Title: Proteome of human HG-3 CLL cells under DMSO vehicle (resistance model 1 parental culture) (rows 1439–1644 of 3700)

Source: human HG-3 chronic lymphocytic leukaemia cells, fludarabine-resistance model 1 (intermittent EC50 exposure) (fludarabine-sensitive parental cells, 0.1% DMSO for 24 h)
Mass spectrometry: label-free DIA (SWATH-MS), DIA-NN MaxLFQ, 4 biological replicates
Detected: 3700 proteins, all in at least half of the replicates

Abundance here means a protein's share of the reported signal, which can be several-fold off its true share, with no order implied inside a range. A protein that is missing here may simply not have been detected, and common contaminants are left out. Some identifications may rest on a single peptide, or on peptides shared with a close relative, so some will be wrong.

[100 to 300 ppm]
ABR; ACAA1; ACSL3; AK3; ALMS1; AP1S1; AP3S1; APIP; APOBEC3C; ARL2; ARMC8; ASAH1; ASCC3; ATP2B1; ATP5MK; ATP5PF; BCKDHA; BRI3BP; BTK; CARM1; CBX5; CCDC6.
CD19; CD47; CDC123; CLINT1; CNOT1; COASY; CPSF1; CPSF3; CSTF1; CUL2; CXorf38; CYRIB; DBR1; DDX23; DDX39A; DDX54; DEF6; DNAJA2; DNASE2; DTD1; ECPAS; EDC4.
EIF2B1; EIF2D; ELOB; EML2; EML4; ERH; ETHE1; EXOSC2; FAM98A; FMNL1; FXR1; GABPA; GATAD2A; GATAD2B; GCC2; GCDH; GHITM; GLYR1; GNL1; HGH1; HGS; HIBCH.
HMGN1; HSDL2; INTS11; IPO9; IRF3; IRF5; ITGB2; KDM1A; KPNA3; KPNA6; LAGE3; LAMTOR2; LAMTOR3; LBR; LPCAT1; LPXN; LYPLAL1; MALT1; MMS19; MRE11; MRI1; MRPL19.
MRPL49; MRPS16; MRPS2; MTCH1; MVD; MYCBP; MYDGF; MYH10; MYO1E; NCAPD2; NCAPG; NCBP1; NCOA5; NCSTN; NDUFA8; NDUFA9; NDUFB10; NFKB2; NIPSNAP2; NLE1; NPC2; NUCB1.
NUP155; NUP35; NUP98; OGT; PAFAH1B1; PBDC1; PDS5B; PEPD; PGP; PITPNB; PMM2; POLR2H; POMP; PPP1R18; PPP2R5D; PPP3CA; PPP4C; PPT1; PRDX2; PREB; PRKAG1; PRKAR1A.
PRPS2; PRRC2A; PTBP2; PYCR2; QTRT1; RAB1B; RAB3GAP2; RABGGTA; RABIF; RAE1; RANGRF; RBM27; RBM8A; RFT1; RGS10; RIDA; RMDN1; RNASET2; RNMT; RPS12; RPS15; RRP9.
RTCA; SAFB2; SAP18; SART1; SCO1; SCRN1; SDHB; SEC23IP; SEC24A; SEC63; SEPHS2; SERPINH1; SF3B6; SGTA; SLC27A4; SNX29; SPTLC1; SRGN; SRP54; SRRM1; SRSF4; SSR3.
STAU1; STXBP3; SUCLG1; SUMF2; SUPT5H; SUPT6H; TAP1; TAPBP; TBL3; TFB1M; TIGAR; TMEM263; TMEM43; TNFAIP8; TSNAX; UBA5; UBA6; UBE3A; UCHL3; UROD; VAPB; VTA1.
WASF2; WDR12; WDR5; WDR91; WNK1; YKT6; ZC3H11A; ZNF706.